## ZNF280D (Zinc finger protein 280D), Homo sapiens

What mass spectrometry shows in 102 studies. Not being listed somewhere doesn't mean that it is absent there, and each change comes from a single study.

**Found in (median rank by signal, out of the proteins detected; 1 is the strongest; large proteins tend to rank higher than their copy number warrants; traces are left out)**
* prostate cancer cells: no. 2600 of 8400 (2 studies, 2200 to 3000)
* HaCaT cells: no. 2400 of 6600 (1 study)
* Kasumi-1 cells: no. 1700 of 3000 (1 study)
* HaCaT cells (Homo sapiens with Human alphaherpesvirus 1): no. 2500 of 6600 (1 study)
* NCI-H660 cells: no. 3300 of 9500 (1 study)
* NCI-H929 cells: no. 3200 of 8500 (1 study)
* KBM-7 cells: no. 3100 of 7500 (1 study)
* LNCaP cells: no. 3500 of 8800 (1 study)
* D283 Med cells: no. 3600 of 9600 (1 study)
* NBL-S cells: no. 2400 of 3900 (1 study)
* OCI-Ly1 cells: no. 3500 of 7900 (1 study)
* HFFF-TERT fibroblasts (Homo sapiens with human cytomegalovirus): no. 3300 of 7300 (1 study)
* U937 cells: no. 3400 of 7300 (1 study)
* JJN-3 cells: no. 3700 of 8400 (1 study)
* LM2 cells: no. 3600 of 7400 (1 study)
* PC-3 cells: no. 4100 of 9000 (1 study)
* A549 cells (Homo sapiens with Influenza A virus): no. 4200 of 8600 (1 study)
* embryonic stem cells: no. 4400 of 9200 (2 studies, 2900 to 6000)
* T-ALL cells: no. 4000 of 7500 (1 study)
* SUM159PT cells: no. 4000 of 7200 (1 study)
* HEK293T cells: no. 4000 of 7200 (4 studies, 2300 to 5600)
* renal proximal tubular epithelial cells (Homo sapiens with BK polyomavirus): no. 4100 of 7500 (1 study)
* A549 cells: no. 3800 of 6200 (3 studies, 3100 to 4400)
* renal proximal tubular epithelial cells: no. 4200 of 7500 (1 study)
* Jurkat cells: no. 4200 of 7700 (1 study)
* fibroblasts (Homo sapiens with Human betaherpesvirus 5): no. 4000 of 6900 (1 study)
* LNCaP AI cells: no. 4000 of 6700 (1 study)
* iPSC-derived cardiac cells: no. 4000 of 6800 (1 study)
* SK-N-BE(2) cells: no. 3600 of 5600 (1 study)
* HCT116 cells: no. 4500 of 8700 (4 studies, 4200 to 6400)
* MOLT-4 cells: no. 3500 of 5000 (1 study)
* A375 cells: no. 4700 of 9000 (1 study)
* K562 cells: no. 4300 of 7500 (2 studies, 4000 to 4600)
* induced pluripotent stem cells: no. 4300 of 7300 (3 studies, 4300 to 6000)
* urothelial cells: no. 4400 of 7500 (1 study)
* SW620 cells: no. 4500 of 7900 (1 study)
* SH-SY5Y cells: no. 4500 of 7500 (8 studies, middle half 3800 to 5400)
* BT-20 cells: no. 4600 of 8100 (1 study)
* THP-1 cells: no. 4200 of 6600 (2 studies, 4100 to 4300)
* granulosa cells: no. 3900 of 5700 (1 study)
* CD4+ T cells: no. 4600 of 7700 (1 study)
* MCF7 cells: no. 4600 of 7300 (1 study)
* fibroblasts: no. 4400 of 6800 (1 study)
* fibroblasts (Homo sapiens with human cytomegalovirus): no. 4300 of 6600 (1 study)
* urothelial cells (Homo sapiens with BK polyomavirus): no. 4600 of 7500 (1 study)
* MD55A3 cells: no. 4800 of 7700 (1 study)
* HFFF2 cells (Homo sapiens with Human betaherpesvirus 5): no. 4500 of 6800 (1 study)
* ARPE-19 cells: no. 5000 of 8300 (1 study)
* MM.1S cells: no. 5100 of 8300 (1 study)
* CD34+ hematopoietic stem/progenitor cells: no. 4700 of 7000 (1 study)
* VCaP cells: no. 4700 of 7100 (1 study)
* iPSC-derived cardiomyocytes: no. 5200 of 8600 (2 studies, 4200 to 6200)
* NALM-6 cells: no. 5100 of 8100 (1 study)
* MEL202 R625G-DEG cells: no. 5100 of 7900 (1 study)
* SW480 cells: no. 5200 of 8200 (2 studies, 4600 to 5700)
* prostate cancer organoids: no. 4900 of 7100 (1 study)
* OPM-2 cells: no. 5200 of 8100 (1 study)
* embryoid bodies: no. 5700 of 9500 (1 study)
* PSN1 cells: no. 5600 of 8900 (1 study)
* iPSC-derived neuronal cells: no. 5200 of 7600 (1 study)
* LP-1 cells: no. 5400 of 8100 (1 study)
* MDA-MB-231 cells: no. 5200 of 7700 (1 study)
* U2OS cells: no. 5200 of 7700 (2 studies, 5100 to 5300)
* SNU-C5 cells: no. 5400 of 8000 (1 study)
* LS180 cells: no. 6300 of 11000 (1 study)
* Flp-In T-REx 293 cells: no. 5500 of 8300 (1 study)
* SNU-C5 cells (Homo sapiens with Escherichia coli): no. 5800 of 9100 (1 study)
* TT cells: no. 5500 of 8100 (1 study)
* mobilized peripheral blood CD34+ cells: no. 5800 of 8300 (1 study)
* MDA-MB-468 cells: no. 6800 of 11000 (1 study)
* Merkel cell carcinoma xenograft tumor (Homo sapiens with Mus musculus): no. 6900 of 11000 (1 study)
* 1321N1 cells: no. 7200 of 11000 (1 study)

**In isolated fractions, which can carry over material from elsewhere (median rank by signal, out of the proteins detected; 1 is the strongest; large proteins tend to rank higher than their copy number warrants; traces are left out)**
* RPE1 cells, chromatin: no. 870 of 4600 (1 study)

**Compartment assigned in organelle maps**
* nucleus: NCI-H1568 cells, NCI-H1975 cells, NCI-H2009 cells, NCI-H727 cells
* nucleus, including speckles: HCC827 cells, MCF7 cells, NCI-H322 cells, U251 cells

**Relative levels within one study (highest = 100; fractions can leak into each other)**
* bone cancer cell lines 100, large intestine cancer cell lines 59, endometrium cancer cell lines 57, ovary cancer cell lines 54, down to kidney cancer cell lines 33
* HCC1187 cells 100, LCC2 cells 100, HCC1569 cells 95, HCC70 cells 74, down to HCC1937 cells 51
* MDA-MB-453 cells 100, SUM185PE cells 66, HCC1599 cells 57, MDA-MB-468 cells 52, down to HCC1937 cells 44
* KARPAS-45 cells 100, COG-LL-402h cells 81, COG-LL-332h cells 81, COG-LL-317 cells 81, down to MHH-CALL-3 cells 20

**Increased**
* embryoid bodies vs iPSCs [embryoid bodies differentiated from human hi12 iPSCs vs human hi12 induced pluripotent stem cells]: 1.5x (n=3)
* cPDS vs untreated [human HEK293T cells]: 2.8x (n=5)
* day 3 of neuronal differentiation vs undifferentiated iPSCs [human KOLF2.1J iPSCs differentiated into neurons in culture]: 1.7x (n=5)
* day 7 of neuronal differentiation vs undifferentiated iPSCs [human KOLF2.1J iPSCs differentiated into neurons in culture]: 2.2x (n=5)
* long-term estrogen-deprived (LTED) vs parental, both serum-starved and unstimulated [human MCF7 breast cancer cells]: 1.9x (n=3)
* long-term estrogen-deprived (LTED) cells in their own estrogen-free medium vs parental cells in normal medium [human MCF7 breast cancer cells]: 2.3x (n=3)
* FT671 vs DMSO, undifferentiated [human SH-SY5Y neuroblastoma cells]: 1.6x (n=3)
* 4 days vs 0 min of differentiation [human pluripotent stem cells differentiating into cerebral organoids]: 1.4x (n=4)
* 8 days vs 0 min of differentiation [human pluripotent stem cells differentiating into cerebral organoids]: 1.4x (n=4)
* DON vs untreated [human U1 promonocytic cells latently infected with HIV-1]: 1.3x (n=3)

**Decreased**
* EBV infection (4 days) vs uninfected [primary B cells isolated from human peripheral blood and cultured]: 1.6x (n=3)
* EBV infection (7 days) vs uninfected [primary B cells isolated from human peripheral blood and cultured]: 1.3x (n=3)
* EBV infection (14 days) vs uninfected [primary B cells isolated from human peripheral blood and cultured]: 1.5x (n=3)
* cortical organoids (IDMA medium) vs undifferentiated iPSCs [10-week cortical organoids differentiated from human induced pluripotent stem cells vs human induced pluripotent stem cells (UCLiOO017-A-1 line)]: quantified only in iPSC (n=3)
* embryoid body differentiation vs undifferentiated stem cells [embryoid bodies differentiated from human HS980 embryonic stem cells vs human HS980 embryonic stem cells]: 1.3x (n=3)
* BRG1 knockout after 8 months vs early time point [human HCT116 colorectal cancer cells]: 1.7x (n=2)
* hypoxia (1% O2, 1 week) vs normoxia (21% O2) [human HEK293 wild-type cells]: 1.5x (n=3)
* MLN4924 vs DMSO in complete medium [human HEK293T cells]: 1.5x (n=4)
* MLN4924 vs DMSO in cysteine-free medium [human HEK293T cells]: 1.8x (n=4)
* day 14 of neuronal induction vs undifferentiated iPSCs [human iPSC-derived cells carrying doxycycline-inducible NGN2, cultured feeder-free]: 1.6x (n=3)
* iPSC-derived endothelial cells (day 21) vs undifferentiated iPSCs [human iPSC-derived endothelial cells vs human induced pluripotent stem cells]: 5.4x (n=3)
* day 21 of differentiation vs day 0 iPSCs [human Ff-I01 iPSCs differentiated into hepatocyte-like cells in 2D culture]: 3.5x (n=3)
* chronic BRAF-inhibitor resistant vs parental, both DMSO-treated [human K029A melanoma cells]: 1.9x (n=3)
* palbociclib (7 days) vs DMSO, in serum-containing medium [human MDA-MB-231 breast cancer cells]: 2.2x (n=2)
* palbociclib (7 days) vs DMSO, serum-free medium for the last 24 h [human MDA-MB-231 breast cancer cells]: 2.1x (n=3)
* 500 nM brequinar (7 days) vs DMSO [human PaTu-8902 pancreatic cancer cells]: 1.6x (n=3)
* 5 uM brequinar (7 days) vs DMSO [human PaTu-8902 pancreatic cancer cells]: 2.6x (n=3)
* day 8 vs day 0 of neuronal induction, 2D culture [human ReNcell neural stem cells differentiated into neurons]: 1.8x (n=2)
* day 18 vs day 0 of neuronal induction, 2D culture [human ReNcell neural stem cells differentiated into neurons]: 1.9x (n=2)
* hypoxia vs normoxia, both at pH 6.4 [human SW1222 colorectal cancer cells]: 1.8x (n=3)
* acidic pH 6.4 vs pH 7.4, both in hypoxia [human SW1222 colorectal cancer cells]: 1.6x (n=3)
* PMA-differentiated M0 macrophages vs undifferentiated THP-1 monocytes [PMA-differentiated human THP-1 macrophages vs human THP-1 cells]: 1.7x (n=3)
* temozolomide for 6 days vs untreated [human U251 glioblastoma cells under continuous temozolomide treatment]: 2.4x (n=5)
* aging vs control [human WI-38 fibroblast cells]: 2.4x

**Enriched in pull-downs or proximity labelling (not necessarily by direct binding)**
* BRD9-TurboID vs mCherry-TurboID control [streptavidin pull-downs of biotinylated proteins from human A549 cells expressing BRD9-TurboID vs streptavidin pull-downs of biotinylated proteins from human A549 cells expressing mCherry-TurboID]: 4.4x (n=3)
* MAFG miniTurbo pull-down (DMSO) vs NLS-miniTurbo control [streptavidin pull-downs of biotinylated proteins from human HEK293T cells expressing miniTurbo fusions]: 12x (n=2)
* H3K9me3-targeted ProtA-Turbo vs IgG-targeted control [streptavidin pull-downs after antibody-targeted ProtA-Turbo biotinylation in human MCF7 cells]: 7x (n=3)
* IRF9-TurboID vs TurboID-GFP, both with IFN-α2 for 20 min [streptavidin pull-downs of biotinylated proteins from human MRC-5/hTERT lung fibroblasts expressing TurboID fusions]: 8.3x (n=3)
* IRF9-TurboID vs TurboID-GFP, both with IFN-α2 for 120 min [streptavidin pull-downs of biotinylated proteins from human MRC-5/hTERT lung fibroblasts expressing TurboID fusions]: 6.8x (n=3)

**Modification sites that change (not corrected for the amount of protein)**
* S104 phosphorylation (Q6N043): 10% serum (10 min) vs untreated [human BT-474 cells]: 2x higher (n=4)
* S104 phosphorylation (Q6N043): 10% serum (10 min) vs untreated [human cardiac myocytes (HCM) in culture]: 3.8x higher (n=4)
* S104 phosphorylation (Q6N043): 10% serum (10 min) vs untreated [human DLD-1 cells]: 2.6x higher (n=4)
* S104 phosphorylation (Q6N043): 10% serum (10 min) vs untreated [human HaCaT cells]: 3.1x higher (n=4)
* S104 phosphorylation (Q6N043): Salmonella infection (30 min) vs uninfected [human HCT116 cells]: 1.7x higher (n=3)
* S104 phosphorylation (Q6N043): 10% serum (10 min) vs untreated [human HepG2 cells]: 1.8x higher (n=4)
* S104 phosphorylation (Q6N043): 10% serum (10 min) vs untreated [human MIA PaCa-2 cells]: 1.8x higher (n=4)
* S104 phosphorylation (Q6N043): 10% serum (10 min) vs untreated [human ML-1 cells]: 2.5x higher (n=4)
* S545 phosphorylation (Q6N043): 10% serum (10 min) vs untreated [human HaCaT cells]: 3.7x lower (n=4)
* S806 phosphorylation (Q6N043): additional 10% serum (10 min) vs untreated [human SU-DHL-4 cells]: 5.4x higher (n=4)